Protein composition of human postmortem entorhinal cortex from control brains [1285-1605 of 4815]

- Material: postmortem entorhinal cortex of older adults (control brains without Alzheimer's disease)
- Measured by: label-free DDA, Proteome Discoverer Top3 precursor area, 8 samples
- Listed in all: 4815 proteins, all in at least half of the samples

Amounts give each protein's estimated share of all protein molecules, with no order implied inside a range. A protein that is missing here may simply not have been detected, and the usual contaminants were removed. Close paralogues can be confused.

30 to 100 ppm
Lysophosphatidylserine lipase ABHD12 (ABHD12); Phosphatidylserine lipase ABHD16A (ABHD16A); Aggrecan core protein (ACAN); Cytoplasmic aconitate hydratase (ACO1); Acyl-coenzyme A thioesterase 13 (ACOT13); Disintegrin and metalloproteinase domain-containing protein 23 (ADAM23); Double-stranded RNA-specific adenosine deaminase (ADAR); 2-aminoethanethiol dioxygenase (ADO); Proteasomal ubiquitin receptor ADRM1 (ADRM1); Adenylosuccinate synthetase isozyme 2 (ADSS2); 1-acyl-sn-glycerol-3-phosphate acyltransferase alpha (AGPAT1); 1-acyl-sn-glycerol-3-phosphate acyltransferase epsilon (AGPAT5); Apical junction component 1 homolog (AJM1); Angiomotin (AMOT); Annexin A4 (ANXA4); AP-3 complex subunit sigma-1 (AP3S1); DCC-interacting protein 13-alpha (APPL1).
ADP-ribosylation factor 5 (ARF5); Rho guanine nucleotide exchange factor 12 (ARHGEF12); Actin-related protein 2/3 complex subunit 5-like protein (ARPC5L); Aspartoacylase (ASPA); Tether containing UBX domain for GLUT4 (ASPSCR1); Isoaspartyl peptidase/L-asparaginase (ASRGL1); Outer mitochondrial transmembrane helix translocase (ATAD1); Plasma membrane calcium-transporting ATPase 2 (ATP2B2); V-type proton ATPase subunit G 1 (ATP6V1G1); Ataxin-10 (ATXN10); B-cell receptor-associated protein 31 (BCAP31); Breast carcinoma-amplified sequence 1 (BCAS1); BCAS3 microtubule associated cell migration factor (BCAS3); Breakpoint cluster region protein (BCR); Serine hydrolase BPHL (BPHL); Serine/threonine-protein kinase BRSK1 (BRSK1); Uncharacterized protein C1orf198 (C1orf198).
Complement C1q subcomponent subunit B (C1QB); Phospholipid transfer protein C2CD2L (C2CD2L); C2 calcium-dependent domain-containing protein 4C (C2CD4C); Calcium-binding protein 39 (CAB39); Calcium/calmodulin-dependent protein kinase type IV (CAMK4); Calcium/calmodulin-dependent protein kinase kinase 1 (CAMKK1); Calcium/calmodulin-dependent protein kinase kinase 2 (CAMKK2); Caveolae-associated protein 1 (CAVIN1); Coiled-coil and C2 domain-containing protein 1A (CC2D1A); Cell cycle and apoptosis regulator protein 2 (CCAR2); Coiled-coil domain-containing protein 124 (CCDC124); Coiled-coil domain-containing protein 22 (CCDC22); Complement decay-accelerating factor (CD55); Charged multivesicular body protein 2a (CHMP2A); Calcineurin B homologous protein 1 (CHP1); Chloride intracellular channel protein 4 (CLIC4); Clavesin-2 (CLVS2).
CCHC-type zinc finger nucleic acid binding protein (CNBP); Connector enhancer of kinase suppressor of ras 2 (CNKSR2); Cytochrome c oxidase assembly factor 3 homolog, mitochondrial (COA3); Collagen alpha-1(VI) chain (COL6A1); Coatomer subunit beta (COPB1); COP9 signalosome complex subunit 2 (COPS2); COP9 signalosome complex subunit 3 (COPS3); COP9 signalosome complex subunit 5 (COPS5); COP9 signalosome complex subunit 7a (COPS7A); Copine-3 (CPNE3); Serine/threonine-protein phosphatase CPPED1 (CPPED1); Cartilage acidic protein 1 (CRTAC1); Exportin-2 (CSE1L); Casein kinase II subunit alpha' (CSNK2A2); Cathepsin B (CTSB); Cullin-5 (CUL5); NADH-cytochrome b5 reductase 1 (CYB5R1).
Dynactin subunit 1 (DCTN1); Probable ATP-dependent RNA helicase DDX6 (DDX6); Density-regulated protein (DENR); ATP-dependent RNA helicase DHX15 (DHX15); DIS3-like exonuclease 2 (DIS3L2); Dickkopf-related protein 3 (DKK3); Disks large-associated protein 3 (DLGAP3); DnaJ homolog subfamily B member 11 (DNAJB11); Dynamin-2 (DNM2); Dedicator of cytokinesis protein 3 (DOCK3); Dystrobrevin alpha (DTNA); Cytoplasmic dynein 1 light intermediate chain 1 (DYNC1LI1); EH domain-containing protein 1 (EHD1); Eukaryotic translation initiation factor 2 subunit 2 (EIF2S2); Eukaryotic translation initiation factor 3 subunit D (EIF3D); Eukaryotic initiation factor 4A-III (EIF4A3); Eukaryotic translation initiation factor 4 gamma 2 (EIF4G2).
Elongin-B (ELOB); Emerin (EMD); Band 4.1-like protein 4B (EPB41L4B); Bifunctional glutamate/proline--tRNA ligase (EPRS1); S-formylglutathione hydrolase (ESD); Electron transfer flavoprotein subunit alpha, mitochondrial (ETFA); Electron transfer flavoprotein-ubiquinone oxidoreductase, mitochondrial (ETFDH); Ena/VASP-like protein (EVL); Exocyst complex component 6B (EXOC6B); Fatty acid-binding protein, heart (FABP3); Protein FAM171A2 (FAM171A2); F-box only protein 3 (FBXO3); NADPH:adrenodoxin oxidoreductase, mitochondrial (FDXR); Fibroblast growth factor 12 (FGF12); Peptidyl-prolyl cis-trans isomerase FKBP8 (FKBP8); Formin-2 (FMN2); Fibronectin type III and SPRY domain-containing protein 1 (FSD1).
FSD1-like protein (FSD1L); Far upstream element-binding protein 1 (FUBP1); Phospholemman (FXYD1); Ras GTPase-activating protein-binding protein 2 (G3BP2); Lysosomal alpha-glucosidase (GAA); Gamma-aminobutyric acid receptor subunit alpha-1 (GABRA1); Gamma-aminobutyric acid receptor subunit gamma-2 (GABRG2); Glutamate decarboxylase 1 (GAD1); Cyclin-G-associated kinase (GAK); Non-lysosomal glucosylceramidase (GBA2); Glutaryl-CoA dehydrogenase, mitochondrial (GCDH); Ganglioside-induced differentiation-associated protein 1-like 1 (GDAP1L1); Glycerol kinase (GK); Golgi apparatus protein 1 (GLG1); Guanine nucleotide-binding protein G(i) subunit alpha-3 (GNAI3); Neuronal membrane glycoprotein M6-b (GPM6B); Glutathione peroxidase 1 (GPX1).
Metabotropic glutamate receptor 5 (GRM5); Guanylate cyclase soluble subunit beta-1 (GUCY1B1); Histone H2AX (H2AX); Intracellular hyaluronan-binding protein 4 (HABP4); Hyaluronan and proteoglycan link protein 4 (HAPLN4); Histone deacetylase 11 (HDAC11); Huntingtin-interacting protein 1 (HIP1); Heterogeneous nuclear ribonucleoprotein H (HNRNPH1); Hippocalcin-like protein 4 (HPCAL4); Hemopexin (HPX); Isocitrate dehydrogenase [NADP] cytoplasmic (IDH1); Immunoglobulin heavy constant gamma 3 (IGHG3); Interleukin enhancer-binding factor 2 (ILF2); 2-hydroxyacyl-CoA lyase 2 (ILVBL); Inositol monophosphatase 1 (IMPA1); IST1 homolog (IST1); Inositol-trisphosphate 3-kinase A (ITPKA).
Junctional adhesion molecule C (JAM3); Jupiter microtubule associated homolog 1 (JPT1); E3 ubiquitin-protein ligase KCMF1 (KCMF1); Voltage-gated potassium channel subunit beta-2 (KCNAB2); Kinesin-like protein KIF3A (KIF3A); Kinesin light chain 2 (KLC2); Laminin subunit alpha-5 (LAMA5); Lysosome-associated membrane glycoprotein 1 (LAMP1); Lysosome-associated membrane glycoprotein 2 (LAMP2); Cytosol aminopeptidase (LAP3); L-lactate dehydrogenase A chain (LDHA); Protein lin-7 homolog C (LIN7C); Hormone-sensitive lipase (LIPE); Alpha-2-macroglobulin receptor-associated protein (LRPAP1); E3 ubiquitin-protein ligase LRSAM1 (LRSAM1); Leukotriene A-4 hydrolase (LTA4H); LYR motif-containing protein 9 (LYRM9).
Membrane-associated guanylate kinase, WW and PDZ domain-containing protein 2 (MAGI2); Microtubule-associated protein RP/EB family member 1 (MAPRE1); Methionine--tRNA ligase, cytoplasmic (MARS1); Methionine adenosyltransferase 2 subunit beta (MAT2B); Cell surface glycoprotein MUC18 (MCAM); Methylcrotonoyl-CoA carboxylase beta chain, mitochondrial (MCCC2); Microsomal glutathione S-transferase 1 (MGST1); Mitochondrial pyruvate carrier 1 (MPC1); 3-mercaptopyruvate sulfurtransferase (MPST); Small ribosomal subunit protein mS26 (MRPS26); NADH-ubiquinone oxidoreductase chain 4 (MT-ND4); Mitochondrial amidoxime reducing component 2 (MTARC2); Phosphatidylinositol-3,5-bisphosphate 3-phosphatase MTMR2 (MTMR2); Mitochondrial transcription rescue factor 1 (MTRES1); Metaxin-1 (MTX1); Myelin expression factor 2 (MYEF2); Myosin light chain kinase, smooth muscle (MYLK).
N-alpha-acetyltransferase 35, NatC auxiliary subunit (NAA35); Nucleosome assembly protein 1-like 1 (NAP1L1); Neurocalcin-delta (NCALD); Nucleolin (NCL); NADH dehydrogenase [ubiquinone] 1 alpha subcomplex subunit 8 (NDUFA8); Nectin-1 (NECTIN1); Ephexin-1 (NGEF); Na(+)/H(+) exchange regulatory cofactor NHE-RF2 (NHERF2); Nidogen-1 (NID1); Protein NipSnap homolog 3A (NIPSNAP3A); NudC domain-containing protein 3 (NUDCD3); Ornithine aminotransferase, mitochondrial (OAT); OCIA domain-containing protein 1 (OCIAD1); Oxysterol-binding protein 1 (OSBP); Oxysterol-binding protein-related protein 1 (OSBPL1A); Proliferation-associated protein 2G4 (PA2G4); Protein PALS2 (PALS2).
Pterin-4-alpha-carbinolamine dehydratase (PCBD1); 2',5'-phosphodiesterase 12 (PDE12); Dual specificity calcium/calmodulin-dependent 3',5'-cyclic nucleotide phosphodiesterase 1B (PDE1B); [Pyruvate dehydrogenase (acetyl-transferring)] kinase isozyme 3, mitochondrial (PDK3); Peflin (PEF1); Peroxisomal membrane protein 11B (PEX11B); PEX5-related protein (PEX5L); Phosphoribosylformylglycinamidine synthase (PFAS); Phosphopentomutase (PGM2); Phosphoacetylglucosamine mutase (PGM3); Membrane-associated progesterone receptor component 2 (PGRMC2); Phytanoyl-CoA hydroxylase-interacting protein-like (PHYHIPL); Phosphatidylinositol 5-phosphate 4-kinase type-2 alpha (PIP4K2A); Phosphatidylinositol transfer protein alpha isoform (PITPNA); Pyruvate kinase PKM (PKM); Plakophilin-4 (PKP4); Perilipin-3 (PLIN3).
Plastin-3 (PLS3); Mitochondrial-processing peptidase subunit alpha (PMPCA); Mitochondrial-processing peptidase subunit beta (PMPCB); Patatin-like phospholipase domain-containing protein 6 (PNPLA6); Protein phosphatase 1E (PPM1E); Protein phosphatase 1H (PPM1H); Protein phosphatase methylesterase 1 (PPME1); Phosphatidylinositol 3,4,5-trisphosphate-dependent Rac exchanger 1 protein (PREX1); cAMP-dependent protein kinase catalytic subunit alpha (PRKACA); Protein kinase C beta type (PRKCB); Protein arginine N-methyltransferase 5 (PRMT5); Proline dehydrogenase 1, mitochondrial (PRODH); Pre-mRNA-processing-splicing factor 8 (PRPF8); Phosphoribosyl pyrophosphate synthase-associated protein 2 (PRPSAP2); Proline-rich protein 36 (PRR36); Proteasome subunit beta type-3 (PSMB3); Proteasome subunit beta type-5 (PSMB5).
Proteasome subunit beta type-9 (PSMB9); 26S proteasome regulatory subunit 6B (PSMC4); 26S proteasome non-ATPase regulatory subunit 13 (PSMD13); 26S proteasome non-ATPase regulatory subunit 8 (PSMD8); Proteasome activator complex subunit 2 (PSME2); Proteasome inhibitor PI31 subunit (PSMF1); Receptor-type tyrosine-protein phosphatase delta (PTPRD); Receptor-type tyrosine-protein phosphatase-like N (PTPRN); Receptor-type tyrosine-protein phosphatase S (PTPRS); Glutamine--tRNA ligase (QARS1); Ras-related protein Rab-11A (RAB11A); Ras-related protein Rab-11B (RAB11B); Ras-related protein Rab-1A (RAB1A); Ras-related protein Rab-39B (RAB39B); Rab3 GTPase-activating protein catalytic subunit (RAB3GAP1); Ras-related protein Rab-4B (RAB4B); Ras-related protein Rab-6A (RAB6A).
Rab GTPase-activating protein 1 (RABGAP1); Geranylgeranyl transferase type-2 subunit alpha (RABGGTA); Ras-related protein Ral-B (RALB); Rap1 GTPase-activating protein 2 (RAP1GAP2); Ras-related protein Rap-2a (RAP2A); Ras-specific guanine nucleotide-releasing factor 2 (RASGRF2); E3 ubiquitin-protein ligase RBX1 (RBX1); Reticulocalbin-1 (RCN1); Regucalcin (RGN); Mitochondrial Rho GTPase 1 (RHOT1); Chaperone Ric-8A (RIC8A); RILP-like protein 1 (RILPL1); Regulator of microtubule dynamics protein 3 (RMDN3); Large ribosomal subunit protein uL1 (RPL10A); Large ribosomal subunit protein eL13 (RPL13); Large ribosomal subunit protein eL15 (RPL15); Large ribosomal subunit protein eL18 (RPL18).
Large ribosomal subunit protein eL19 (RPL19); Large ribosomal subunit protein eL36 (RPL36); Large ribosomal subunit protein eL6 (RPL6); Large ribosomal subunit protein eL8 (RPL7A); Small ribosomal subunit protein eS10 (RPS10); Small ribosomal subunit protein eS7 (RPS7); RNA 3'-terminal phosphate cyclase (RTCA); Small COPII coat GTPase SAR1A (SAR1A); Epimerase family protein SDR39U1 (SDR39U1); Protein transport protein Sec23A (SEC23A); Serpin B6 (SERPINB6); Splicing factor 3B subunit 1 (SF3B1); Splicing factor 3B subunit 3 (SF3B3); Sideroflexin-5 (SFXN5); Adapter SH3BGRL (SH3BGRL); SH3 and PX domain-containing protein 2B (SH3PXD2B); Protein shisa-7 (SHISA7).
Signal-induced proliferation-associated 1-like protein 1 (SIPA1L1); Superkiller complex protein 2 (SKIC2); Mitochondrial glutamate carrier 2 (SLC25A18); Long-chain fatty acid transport protein 4 (SLC27A4); Band 3 anion transport protein (SLC4A1); Sodium- and chloride-dependent GABA transporter 3 (SLC6A11); Sodium-dependent proline transporter (SLC6A7); Large neutral amino acids transporter small subunit 1 (SLC7A5); Sodium/calcium exchanger 1 (SLC8A1); SRA stem-loop-interacting RNA-binding protein, mitochondrial (SLIRP); Beta-1-syntrophin (SNTB1); Sorting nexin-1 (SNX1); Sorting nexin-2 (SNX2); Sorting nexin-4 (SNX4); Sorbitol dehydrogenase (SORD); SLIT-ROBO Rho GTPase-activating protein 2 (SRGAP2); Spermidine synthase (SRM).
Serine/arginine-rich splicing factor 3 (SRSF3); Serine/arginine-rich splicing factor 6 (SRSF6); Dolichyl-diphosphooligosaccharide--protein glycosyltransferase subunit STT3A (STT3A); Activated RNA polymerase II transcriptional coactivator p15 (SUB1); SUN domain-containing protein 2 (SUN2); Synaptotagmin-12 (SYT12); Threonine--tRNA ligase 1, cytoplasmic (TARS1); Tubulin-specific chaperone A (TBCA); Tubulin-specific chaperone C (TBCC); Mitochondrial import inner membrane translocase subunit TIM50 (TIMM50); Voltage-gated monoatomic cation channel TMEM109 (TMEM109); Transmembrane protein 33 (TMEM33); TP53-binding protein 1 (TP53BP1); Tripeptidyl-peptidase 2 (TPP2); Tumor protein p63-regulated gene 1-like protein (TPRG1L); Twinfilin-2 (TWF2); SUMO-activating enzyme subunit 2 (UBA2).
Ubiquitin-conjugating enzyme E2 Z (UBE2Z); UBX domain-containing protein 1 (UBXN1); Ubiquitin-fold modifier-conjugating enzyme 1 (UFC1); UDP-glucose:glycoprotein glucosyltransferase 1 (UGGT1); Vesicle-associated membrane protein 1 (VAMP1); Vacuolar protein sorting-associated protein 4A (VPS4A); Syndetin (VPS50); Vacuolar protein sorting-associated protein 52 homolog (VPS52); Vacuolar protein sorting-associated protein 53 homolog (VPS53); Actin nucleation-promoting factor WASL (WASL); WD repeat-containing protein 48 (WDR48); Serine/threonine-protein kinase WNK1 (WNK1); X-ray repair cross-complementing protein 5 (XRCC5); Synaptobrevin homolog YKT6 (YKT6); Palmitoyltransferase ZDHHC20 (ZDHHC20).